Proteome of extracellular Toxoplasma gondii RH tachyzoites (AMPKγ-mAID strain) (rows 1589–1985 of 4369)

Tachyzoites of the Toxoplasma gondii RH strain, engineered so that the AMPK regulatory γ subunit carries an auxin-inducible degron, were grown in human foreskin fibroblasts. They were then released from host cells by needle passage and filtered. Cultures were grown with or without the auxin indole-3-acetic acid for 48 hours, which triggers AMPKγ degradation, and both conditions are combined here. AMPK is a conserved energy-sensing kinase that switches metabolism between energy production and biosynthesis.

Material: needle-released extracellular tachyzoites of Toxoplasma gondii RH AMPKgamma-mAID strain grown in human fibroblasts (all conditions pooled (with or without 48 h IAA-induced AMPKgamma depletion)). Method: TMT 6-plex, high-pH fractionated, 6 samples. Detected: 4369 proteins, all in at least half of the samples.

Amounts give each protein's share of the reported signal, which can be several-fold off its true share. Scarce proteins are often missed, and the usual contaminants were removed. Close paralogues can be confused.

rank	gene	description	amount (%)
1589	TGGT1_258410	photosensitized INA-labeled protein PHIL1	0.016
1590	TGGT1_220260	RecQ-mediated genome instability protein 1	0.016
1591	TGGT1_215350	Uncharacterized protein	0.016
1592	PSD1mt	Phosphatidylserine decarboxylase proenzyme 1, mitochondrial	0.016
1593	TGGT1_232720	putative Lsm12	0.016
1594	TGGT1_312190	Uncharacterized protein	0.016
1595	TGGT1_212150	COG4 transport protein middle alpha-helical bundle domain-containing protein	0.016
1596	TGGT1_231160	Uncharacterized protein	0.016
1597	TGGT1_212270	Uncharacterized protein	0.016
1598	TGGT1_301410	ENTH domain-containing protein	0.016
1599	TGGT1_224720	SPOC domain-containing protein	0.016
1600	TGGT1_230880	Glutamic acid-rich protein	0.016
1601	TGGT1_243410	tetratricopeptide repeat-containing protein	0.016
1602	TGGT1_315740	SAG-related sequence SRS54	0.016
1603	TGGT1_217010	GYF domain-containing protein	0.016
1604	TGGT1_221510	Uncharacterized protein	0.016
1605	TGGT1_213050	Uncharacterized protein	0.016
1606	TGGT1_249630	glutathione S-transferase, N-terminal domain-containing protein	0.016
1607	TGGT1_265180	Uncharacterized protein	0.016
1608	TGGT1_233010	putative cell-cycle-assocaited protein kinase ERK7	0.016
1609	TGGT1_211710	TB2/DP1, HVA22 family protein	0.016
1610	TGGT1_294050	Transmembrane protein	0.016
1611	TGGT1_219790B	pre-mRNA processing factor PRP3	0.016
1612	TGGT1_310820	putative SLU7 splicing factor	0.016
1613	TGGT1_201760	Uncharacterized protein	0.016
1614	TGGT1_320760	Uncharacterized protein	0.016
1615	TGGT1_239310	ribulose 5-phosphate isomerase	0.016
1616	TGGT1_257490	prefoldin subunit superfamily protein	0.016
1617	TGGT1_319870	ubiquitin-conjugating enzyme subfamily protein	0.016
1618	TGGT1_309740	LSM domain-containing protein	0.016
1619	TGGT1_310290	regulator of chromosome condensation (RCC1) repeat-containing protein	0.016
1620	TGGT1_229420	putative cytochrome c	0.016
1621	TGGT1_225060	nucleoredoxin family protein	0.016
1622	TGGT1_221690	Uncharacterized protein	0.016
1623	TGGT1_232550	Uncharacterized protein	0.015
1624	TGGT1_230060	acetyltransferase, GNAT family protein	0.015
1625	TGGT1_306970	thymidylate kinase	0.015
1626	TGGT1_290620	Uncharacterized protein	0.015
1627	TGGT1_262010	calmodulin CAM2	0.015
1628	TGGT1_273840	brix domain-containing protein	0.015
1629	TGGT1_205180	RNA recognition motif-containing protein	0.015
1630	TGGT1_261500	hydrolase	0.015
1631	TGGT1_215420	SNARE protein	0.015
1632	TGGT1_219440	Cleavage and polyadenylation specificity factor subunit 2	0.015
1633	TGGT1_287980	FHA domain-containing protein	0.015
1634	TGGT1_262450	Dymeclin	0.015
1635	TGGT1_282140	cwf21 protein	0.015
1636	TGGT1_266080	Uncharacterized protein	0.015
1637	TGGT1_318460	P-type ATPase of unknown pump specificity (type V) protein	0.015
1638	TGGT1_229470	Btz domain-containing protein	0.015
1639	TGGT1_273500	O-linked N-acetylglucosamine transferase	0.015
1640	TGGT1_275440	dense granule protein GRA6	0.015
1641	TGGT1_316530	putative myosin heavy chain	0.015
1642	TGGT1_252440	peptidase c13 family protein	0.015
1643	TGGT1_223790	Apicomplexan specific, related protein	0.015
1644	TGGT1_320180	SAG-related sequence SRS16C	0.015
1645	TGGT1_222270	Uncharacterized protein	0.015
1646	TGGT1_285950	RNA methyltransferase	0.015
1647	TGGT1_309190	Uncharacterized protein	0.015
1648	TGGT1_247440	Transmembrane protein	0.015
1649	TGGT1_246100	putative phosducin	0.015
1650	TGGT1_310850	MYND finger domain-containing protein	0.015
1651	TGGT1_252500	polo kinase	0.015
1652	TGGT1_224580	RNA recognition motif-containing protein	0.015
1653	TGGT1_235450	ubiquitin-conjugating enzyme subfamily protein	0.015
1654	TGGT1_214240	bromodomain-containing protein	0.015
1655	TGGT1_271270	Transmembrane protein	0.015
1656	TGGT1_245500	dipeptidyl peptidase iv (dpp iv) n-terminal region domain-containing protein	0.015
1657	TGGT1_297120	Uncharacterized protein	0.015
1658	TGGT1_254120	putative autophagy-related protein 8 atg8	0.015
1659	TGGT1_200360	Transmembrane protein	0.015
1660	TGGT1_288910	DUF866 domain-containing protein	0.015
1661	TGGT1_308970	Transmembrane protein	0.015
1662	TGGT1_200320	hypoxanthine-xanthine-guanine phosphoribosyl transferase HXGPRT	0.015
1663	TGGT1_310930	Uncharacterized protein	0.015
1664	TGGT1_300280	LSM domain-containing protein	0.015
1665	TGGT1_275990	Uncharacterized protein	0.015
1666	TGGT1_297160	Uncharacterized protein	0.015
1667	TGGT1_229210	putative small nuclear ribonucleoprotein polypeptide A	0.015
1668	TGGT1_233400	TAF9 RNA polymerase II, TATA box binding protein (TBP)-associated factor isoform 2 family protein	0.015
1669	TGGT1_281950	putative membrane protein	0.015
1670	TGGT1_268810	ck2 beta subunit	0.015
1671	TGGT1_218600	RNA recognition motif-containing protein	0.015
1672	TGGT1_269700	NLI interacting factor family phosphatase	0.015
1673	TGGT1_313130	Nop14-like family protein	0.015
1674	TGGT1_254770	Ser/Thr phosphatase family protein	0.015
1675	TGGT1_216460	Transmembrane protein	0.015
1676	TGGT1_270360	Uncharacterized protein	0.015
1677	TGGT1_268650	putative chaperone clpB protein	0.015
1678	TGGT1_289520	Uncharacterized protein	0.015
1679	TGGT1_285840	RAP domain-containing protein	0.015
1680	TGGT1_320640	peptidylprolyl isomerase domain-containing protein	0.015
1681	TGGT1_280700	arginine decarboxylase	0.015
1682	TGGT1_260180	Uncharacterized protein	0.015
1683	TGGT1_305770	ABC transporter, ATP-binding domain-containing protein	0.015
1684	TGGT1_318700	putative eukaryotic initiation factor-6	0.015
1685	TGGT1_315810	tRNA nucleotidyltransferase/poly(A) polymerase family protein	0.015
1686	TGGT1_312860	Uncharacterized protein	0.015
1687	TGGT1_288930	Condensin complex subunit 2	0.015
1688	TGGT1_273800	WD domain, G-beta repeat-containing protein	0.015
1689	TGGT1_249850	GAP40 protein	0.015
1690	TGGT1_214620	putative hypoxia- inducible factor prolyl hydroxylase (phd2)	0.015
1691	TGGT1_224600	GTP binding protein	0.015
1692	TGGT1_267560	folate-binding protein YgfZ protein	0.015
1693	TGGT1_268980	Transmembrane protein	0.015
1694	TGGT1_315250	putative GAMM1 protein	0.015
1695	TGGT1_227830	putative mitochondrial inner membrane translocase TIM44	0.015
1696	TGGT1_252630	Uncharacterized protein	0.015
1697	TGGT1_242000	DUF51 family protein	0.015
1698	TGGT1_276180	histone acetyltransferase TAF1/250	0.015
1699	TGGT1_288990	Homeodomain-like containing protein	0.015
1700	TGGT1_218940	Uncharacterized protein	0.015
1701	TGGT1_246560	putative vacuolar ATP synthase subunit g	0.015
1702	TGGT1_234470	Uncharacterized protein	0.015
1703	TGGT1_209108	Uncharacterized protein	0.015
1704	TGGT1_313310	DnaJ domain-containing protein	0.015
1705	TGGT1_224910	divalent cation tolerance protein, CutA1 family protein	0.015
1706	TGGT1_264460	DNA-directed RNA polymerase III RPC5	0.014
1707	TGGT1_247770	Transmembrane protein	0.014
1708	TGGT1_262960	putative U1 snRNP-associated protein Usp106	0.014
1709	TGGT1_258480	BRCT domain-containing protein	0.014
1710	TGGT1_266030	putative pre-mRNA splicing factor	0.014
1711	TGGT1_203750	N-acetyltransferase B complex (NatB) non catalytic subunit	0.014
1712	TGGT1_264450	putative DNA topoisomerase III beta-1	0.014
1713	TGGT1_240860	acyltransferase domain-containing protein	0.014
1714	TGGT1_260310	ATP-binding cassette transporter ABC.B1	0.014
1715	TGGT1_288000	Bacterial alpha-2-macroglobulin MG10 domain-containing protein	0.014
1716	TGGT1_248890	actin-like protein ALP3b	0.014
1717	TGGT1_313810	transcription initiation factor TFIID complex subunit TAF8	0.014
1718	TGGT1_246030	mediator complex subunit MED17	0.014
1719	TGGT1_320030	Uncharacterized protein	0.014
1720	TGGT1_267370	kinesin motor domain-containing protein	0.014
1721	TGGT1_221230	Tyrosine specific protein phosphatases domain-containing protein	0.014
1722	TGGT1_225160	Transmembrane protein	0.014
1723	TGGT1_285720	putative ATP binding protein	0.014
1724	TGGT1_275670	alveolin domain containing intermediate filament IMC15	0.014
1725	TGGT1_249680	RNA polymerase II associated Paf1 complex component PAF1	0.014
1726	TGGT1_264190	TRUD domain-containing protein	0.014
1727	TGGT1_213000	putative replication factor C, subunit 5	0.014
1728	TGGT1_306390	Uncharacterized protein	0.014
1729	TGGT1_252490	putative vacuolar protein sorting 29	0.014
1730	TGGT1_265440	PPP4R2	0.014
1731	TGGT1_267710	CPSF A subunit region protein	0.014
1732	TGGT1_219200	DEAD/DEAH box RNA helicase family protein	0.014
1733	TGGT1_214820	G-patch domain-containing protein	0.014
1734	TGGT1_206450	putative autophagy-related cysteine peptidase atg4	0.014
1735	TGGT1_207690	programmed cell death 5 protein	0.014
1736	TGGT1_247930	SNARE domain-containing protein	0.014
1737	TGGT1_223668	LYAR-type C2HC zinc finger protein	0.014
1738	TGGT1_260520	Uncharacterized protein	0.014
1739	TGGT1_215775	rhoptry protein ROP8	0.014
1740	TGGT1_222900	phosphoserine phosphatase	0.014
1741	TGGT1_219810	Transmembrane protein	0.014
1742	TGGT1_237230	Transmembrane protein	0.014
1743	TGGT1_231190	arsenite-activated ATPase family protein	0.014
1744	TGGT1_271100	NUC153 domain-containing protein	0.014
1745	TGGT1_266320	Glycosyltransferase family protein	0.014
1746	TGGT1_249360	RED family protein	0.014
1747	TGGT1_250830	SAC3/GANP family protein	0.014
1748	TGGT1_276930	Immune mapped protein 2 N-terminal domain-containing protein	0.014
1749	TGGT1_291820	RNA helicase (UPF2 interacting domain) protein	0.014
1750	TGGT1_233830	THUMP domain-containing protein	0.014
1751	TGGT1_265010	glutamate 5-kinase domain-containing protein	0.014
1752	TGGT1_285230	PRP38 family protein	0.014
1753	TGGT1_220950	Mitochondrial association factor 1	0.014
1754	TGGT1_239330	ribosomal protein RPL37	0.014
1755	TGGT1_259720	Uncharacterized protein	0.014
1756	TGGT1_263650	putative pre-mRNA-processing protein 8	0.014
1757	TGGT1_213830	putative Ufm1-conjugating enzyme 1	0.014
1758	TGGT1_263000	Beige/BEACH domain-containing protein	0.014
1759	TGGT1_320140	putative ubiquinol-cytochrome c reductase hinge protein	0.014
1760	TGGT1_202120	PH domain-containing protein	0.014
1761	TGGT1_270560	peptidyl-prolyl cis-trans isomerase family 1	0.014
1762	TGGT1_215400	RNA recognition motif-containing protein	0.014
1763	TGGT1_266810	Transmembrane protein	0.014
1764	TGGT1_252210	pentatricopeptide repeat domain-containing protein	0.014
1765	TGGT1_280750	putative rudimentary enhancer	0.014
1766	TGGT1_290710	Uncharacterized protein	0.014
1767	TGGT1_306000	AP2 domain transcription factor AP2IX-8	0.014
1768	TGGT1_289210	prefoldin subunit protein	0.014
1769	TGGT1_290260	thioredoxin family Trp26 protein	0.014
1770	TGGT1_238510	RanBP2-type domain-containing protein	0.014
1771	TGGT1_291000	PHD-finger domain-containing protein	0.014
1772	TGGT1_311770	Uncharacterized protein	0.014
1773	TGGT1_275568	GPI transamidase subunit PIG-U protein	0.014
1774	TGGT1_313400	DnaJ domain-containing protein	0.014
1775	TGGT1_280400	Q-cell neuroblast polarization protein	0.014
1776	TGGT1_297830	Uncharacterized protein	0.014
1777	TGGT1_207760	DnaJ C terminal region domain-containing protein	0.014
1778	TGGT1_255240	Condensin complex subunit 1 C-terminal domain-containing protein	0.014
1779	TGGT1_264030	putative aminotransferase	0.014
1780	TGGT1_316180	FF domain protein	0.014
1781	TGGT1_289570	phosphatidylinositol transfer protein	0.014
1782	TGGT1_289120	Glutamic acid-rich protein	0.014
1783	TGGT1_201250	putative histone lysine methyltransferase, SET	0.014
1784	TGGT1_309950	NLE (NUC135) domain-containing protein	0.014
1785	TGGT1_231080	ribosomal protein RPL38	0.014
1786	TGGT1_306910	Proteasome non-ATPase 26S subunit	0.014
1787	TGGT1_259980	DnaJ domain-containing protein	0.014
1788	TGGT1_215150	AP2 domain transcription factor AP2X-9	0.014
1789	TGGT1_313990	CBF/Mak21 family protein	0.014
1790	TGGT1_268750	putative peptidyl-prolyl cis-trans isomerase E	0.013
1791	TGGT1_218220	putative cell-cycle-associated protein kinase CDK	0.013
1792	TGGT1_297960A	rhoptry neck protein RON6	0.013
1793	TGGT1_295680	putative periodic tryptophan protein PWP2	0.013
1794	TGGT1_208400B	Uncharacterized protein	0.013
1795	TGGT1_271760	seryl-tRNA synthetase (SerRS2)	0.013
1796	TGGT1_228750	calcium dependent protein kinase CDPK7	0.013
1797	TGGT1_279100	Transmembrane protein	0.013
1798	TGGT1_239680	Uncharacterized protein	0.013
1799	TGGT1_316660	cullin family protein	0.013
1800	TGGT1_226870A	tubulin gamma chain	0.013
1801	TGGT1_269800	putative glutamine-dependent NAD(+) synthetase protein	0.013
1802	TGGT1_262400	lipase	0.013
1803	TGGT1_202820	ubiquitin-conjugating enzyme subfamily protein	0.013
1804	TGGT1_318260	transcription initiation factor TFIID subunit TAF5	0.013
1805	TGGT1_266280	HEAT repeat-containing protein	0.013
1806	TGGT1_206580	formin FRM2	0.013
1807	TGGT1_321560	zinc knuckle domain-containing protein	0.013
1808	TGGT1_281920	V-type ATPase, D subunit protein	0.013
1809	TGGT1_281980	phosphatidate cytidylyltransferase	0.013
1810	TGGT1_288350	NF-kappa-B-activating protein C-terminal domain-containing protein	0.013
1811	TGGT1_313070	Transmembrane protein	0.013
1812	TGGT1_278975	ICE family protease (caspase) p20 domain-containing protein	0.013
1813	TGGT1_216180	Transmembrane protein	0.013
1814	TGGT1_314540	Uncharacterized protein	0.013
1815	TGGT1_289710	AP2 domain transcription factor AP2IX-5	0.013
1816	TGGT1_215950	HTH CENPB-type domain-containing protein	0.013
1817	TGGT1_213910	Transmembrane protein	0.013
1818	TGGT1_218580	RNA methyltransferase, TrmH family protein	0.013
1819	TGGT1_224000	Uncharacterized protein	0.013
1820	TGGT1_291880	Uncharacterized protein	0.013
1821	TGGT1_312050	putative small GTPase Rab2	0.013
1822	TGGT1_224330	proteasome activator pa28 beta subunit protein	0.013
1823	TGGT1_243620	Breast carcinoma amplified sequence protein 2	0.013
1824	TGGT1_285660B	DEAD/DEAH box helicase domain-containing protein	0.013
1825	TGGT1_289320	putative casein kinase I	0.013
1826	TGGT1_236950	Uncharacterized protein	0.013
1827	TGGT1_223930	RNA recognition motif-containing protein	0.013
1828	TGGT1_206690	glideosome-associated protein with multiple-membrane spans GAPM2B	0.013
1829	TGGT1_258720	putative Ubiquitin family protein	0.013
1830	TGGT1_240250	macro domain-containing protein	0.013
1831	TGGT1_242030	Conserved oligomeric Golgi complex subunit 7	0.013
1832	TGGT1_257710	actin-like protein ALP 5	0.013
1833	TGGT1_315930	putative integral membrane protein, DUF56 family protein	0.013
1834	TGGT1_243510	OTU family cysteine protease	0.013
1835	TGGT1_256050	signal recognition particle 14kd protein	0.013
1836	TGGT1_265110	putative ribosome biogenesis protein	0.013
1837	TGGT1_306540	phosphotransferase enzyme family protein	0.013
1838	TGGT1_281630	hydroxyacylglutathione hydrolase	0.013
1839	TGGT1_314080	Uncharacterized protein	0.013
1840	TGGT1_289940	uroporphyrinogen decarboxylase	0.013
1841	TGGT1_233810	Sel1 repeat-containing protein	0.013
1842	TGGT1_225870	Uncharacterized protein	0.013
1843	TGGT1_314430	serine/threonine specific protein phosphatase	0.013
1844	TGGT1_210800	putative activator of hsp90 ATPase	0.013
1845	TGGT1_216900	cytokine induced apoptosis inhibitor 1 family protein	0.013
1846	TGGT1_220890	Transmembrane protein	0.013
1847	TGGT1_310170	Uncharacterized protein	0.013
1848	TGGT1_292235	RING-type domain-containing protein	0.013
1849	TGGT1_201770	putative cullin 3	0.013
1850	TGGT1_245450	Uncharacterized protein	0.013
1851	TGGT1_245640	Uncharacterized protein	0.013
1852	TGGT1_318620	RNA-directed RNA polymerase	0.013
1853	TGGT1_224280	CPSF A subunit region protein	0.013
1854	TGGT1_289770	mu1 adaptin	0.013
1855	TGGT1_273850	Nucleoporin NSP1-like C-terminal domain-containing protein	0.013
1856	TGGT1_207450	DNA segment, Chr 10, Wayne State University 52, expressed family protein	0.013
1857	TGGT1_249440	Uncharacterized protein	0.013
1858	TGGT1_209720	TMEM205-like domain-containing protein	0.013
1859	TGGT1_224110	putative adhesion regulating molecule region protein	0.013
1860	TGGT1_290910	Uncharacterized protein	0.013
1861	TGGT1_243570	ribosomal protein RPS26	0.013
1862	TGGT1_262760	poly(ADP-ribose) glycohydrolase	0.012
1863	TGGT1_234490	kelch repeat-containing protein	0.012
1864	TGGT1_264430	Uncharacterized protein	0.012
1865	TGGT1_280780	dihydrouridine synthase (dus) protein	0.012
1866	TGGT1_202190	Tubby C-terminal domain-containing protein	0.012
1867	TGGT1_226550	TBC domain containing protein	0.012
1868	TGGT1_257430	Uncharacterized protein	0.012
1869	TGGT1_257730	putative methionine aminopeptidase, type i	0.012
1870	TGGT1_213740	Methyltransferase domain-containing protein	0.012
1871	TGGT1_291590	MYND-type domain-containing protein	0.012
1872	TGGT1_312220	putative mitochondrial inner membrane translocase subunit TIM17	0.012
1873	TGGT1_272695	Transmembrane protein	0.012
1874	TGGT1_248130	Uncharacterized protein	0.012
1875	TGGT1_311220	Sulfite exporter TauE/SafE protein	0.012
1876	TGGT1_232520	brix domain-containing protein	0.012
1877	TGGT1_286160B	non-specific serine/threonine protein kinase	0.012
1878	TGGT1_305910	Rhodanese domain-containing protein	0.012
1879	TGGT1_309290	5'-deoxynucleotidase	0.012
1880	TGGT1_214575	Uncharacterized protein	0.012
1881	TGGT1_255690	2-C-methyl-D-erythritol 2,4-cyclodiphosphate synthase domain-containing protein	0.012
1882	TGGT1_211630	Uncharacterized protein	0.012
1883	TGGT1_237570	leucine carboxyl methyltransferase	0.012
1884	TGGT1_219210	ankyrin repeat-containing protein	0.012
1885	TGGT1_208320	polynucleotide kinase 3 phosphatase	0.012
1886	TGGT1_231940	ThiF family protein	0.012
1887	TGGT1_249740	translation machinery associated tma7 protein	0.012
1888	TGGT1_203320	zinc finger in N-recognin protein	0.012
1889	TGGT1_203970	dolichyl-diphosphooligosaccharide--protein glycosyltransferase	0.012
1890	TGGT1_259690	orotidine-5-phosphate decarboxylase/orotate phosphoribosyltransferase	0.012
1891	TGGT1_285750	6,7-dihydropteridine reductase	0.012
1892	TGGT1_265370	Uncharacterized protein	0.012
1893	TGGT1_248420	Transporter	0.012
1894	TGGT1_297400	Transmembrane protein	0.012
1895	TGGT1_292975	Uncharacterized protein	0.012
1896	TGGT1_272010	Gar1 protein RNA binding region protein	0.012
1897	TGGT1_278440	putative SWI2/SNF2 Brahma	0.012
1898	TGGT1_311750	mago binding protein	0.012
1899	TGGT1_243600	acetyltransferase, GNAT family protein	0.012
1900	TGGT1_272030A	kelch repeat-containing protein	0.012
1901	TGGT1_208580	putative DNA ligase 1	0.012
1902	TGGT1_293860	CS domain-containing protein	0.012
1903	TGGT1_239250	putative diacylglycerol kinase	0.012
1904	TGGT1_226950	IgA-specific metalloendopeptidase	0.012
1905	TGGT1_239590	WD domain, G-beta repeat-containing protein	0.012
1906	TGGT1_208500	protein phosphatase 2C domain-containing protein	0.012
1907	TGGT1_227420	4-hydroxy-3-methylbut-2-enyl diphosphate reductase	0.012
1908	TGGT1_319860	DNA polymerase family B protein	0.012
1909	TGGT1_286650	Uncharacterized protein	0.012
1910	TGGT1_254720	dense granule protein GRA8	0.012
1911	TGGT1_229630	eIF2 kinase IF2K-A (incomplete catalytic triad)	0.012
1912	TGGT1_270540	Trm112p family domain-containing protein	0.012
1913	TGGT1_210380	Transmembrane protein 184A	0.012
1914	TGGT1_268580	Erythrocyte membrane pfemp3, related protein	0.012
1915	TGGT1_223610	Uncharacterized protein	0.012
1916	TGGT1_220450	ribonuclease HI protein	0.012
1917	TGGT1_240590	DNA-directed RNA polymerase II RPB5	0.012
1918	TGGT1_359190	leucine rich repeat protein	0.012
1919	TGGT1_289010	RNA recognition motif-containing protein	0.012
1920	TGGT1_304955	serine/threonine specific protein phosphatase	0.012
1921	TGGT1_226590	putative cytochrome C oxidase subunit IIa	0.012
1922	TGGT1_208390	Capping alpha-like subunit	0.012
1923	TGGT1_285250	Uncharacterized protein	0.012
1924	TGGT1_211150	Uncharacterized protein	0.012
1925	TGGT1_209860	SRP40, C-terminal domain-containing protein	0.012
1926	TGGT1_210408	HMG (high mobility group) box domain-containing protein	0.012
1927	TGGT1_246930	calmodulin CAM1	0.012
1928	TGGT1_311625	WD domain, G-beta repeat-containing protein	0.012
1929	TGGT1_265410	G-protein beta WD-40 repeat containing protein	0.012
1930	TGGT1_288685	Fe-S protein assembly co-chaperone HscB protein	0.012
1931	TGGT1_253650	DnaJ C terminal region domain-containing protein	0.012
1932	TGGT1_294430	Protein SDA1	0.012
1933	TGGT1_224530	alveolin domain containing intermediate filament IMC5	0.012
1934	TGGT1_203710	AP2 domain transcription factor AP2VIIa-4	0.012
1935	TGGT1_289250	putative cyclophilin	0.012
1936	TGGT1_212130	phospholipase, patatin family protein	0.012
1937	TGGT1_320740	Transmembrane protein	0.012
1938	TGGT1_253090	DEAD/DEAH box helicase domain-containing protein	0.012
1939	TGGT1_225000	Enhancer of polycomb-like protein	0.012
1940	TGGT1_208850	SAG-related sequence SRS11	0.012
1941	TGGT1_307860	Transmembrane protein	0.012
1942	TGGT1_225880	UDP-glucose 4-epimerase	0.012
1943	TGGT1_310430B	Hsp90 domain-containing protein	0.012
1944	TGGT1_311260	putative myosin light chain MLC1	0.012
1945	TGGT1_215380	Uncharacterized protein	0.012
1946	TGGT1_315080	Phosphatidylinositol-specific phospholipase C X domain-containing protein	0.012
1947	TGGT1_218250	TAP42 family protein	0.012
1948	TGGT1_280590	Uncharacterized protein	0.012
1949	TGGT1_208540	DEAD/DEAH box helicase domain-containing protein	0.012
1950	TGGT1_245730	phosphatidylinositol-4-phosphate 5-Kinase	0.012
1951	TGGT1_217900	Uncharacterized protein	0.012
1952	TGGT1_316230	putative SAC1 phosphoinositide phosphatase	0.012
1953	TGGT1_310960	putative vacuolar atp synthase subunit f	0.012
1954	TGGT1_270980	phosphoglycerate mutase family protein	0.012
1955	TGGT1_211250	Uncharacterized protein	0.012
1956	TGGT1_286240	putative kelch repeat protein	0.012
1957	TGGT1_208300	CHCH domain-containing protein	0.012
1958	TGGT1_261050	RNB family domain-containing protein	0.012
1959	TGGT1_231380	DNA-directed RNA polymerase II RPB4	0.012
1960	TGGT1_247230	centrin	0.011
1961	TGGT1_301390	putative ribosome biogenesis protein BOP1	0.011
1962	TGGT1_289180	putative thioredoxin family redox-active protein	0.011
1963	TGGT1_297690	Uncharacterized protein	0.011
1964	TGGT1_237520	SANT domain-containing protein	0.011
1965	TGGT1_224590	DNA-directed RNA polymerase III POLR3C	0.011
1966	TGGT1_260680	putative small subunit DNA primase	0.011
1967	TGGT1_267090	Mitochondrial outer membrane transport complex Sam37/metaxin N-terminal domain-containing protein	0.011
1968	TGGT1_310060	small nuclease	0.011
1969	TGGT1_238380	Uncharacterized protein	0.011
1970	TGGT1_246510	protein phosphatase 2a regulatory b subunit (b56 family) protein	0.011
1971	TGGT1_305010	putative pre-mRNA branch site protein p14	0.011
1972	TGGT1_313970	Phytanoyl-CoA dioxygenase (PhyH) superfamily protein	0.011
1973	TGGT1_253080	Replication protein A2	0.011
1974	TGGT1_318560	ATPase/histidine kinase/DNA gyrase B/HSP90 domain-containing protein	0.011
1975	TGGT1_310370	Transmembrane protein	0.011
1976	TGGT1_258832	Vps52 / Sac2 family protein	0.011
1977	TGGT1_259220	DEAD/DEAH box helicase domain-containing protein	0.011
1978	TGGT1_269460	Ser/Thr phosphatase family protein	0.011
1979	TGGT1_236070	pyrroline-5-carboxylate reductase	0.011
1980	TGGT1_249300	Transmembrane protein	0.011
1981	TGGT1_278720	Uncharacterized protein	0.011
1982	TGGT1_237470	glycine cleavage T-protein (aminomethyl transferase) domain-containing protein	0.011
1983	TGGT1_264060	PCI domain-containing protein	0.011
1984	TGGT1_237015	Transmembrane protein	0.011
1985	TGGT1_203950	Myb family DNA-binding domain-containing protein	0.011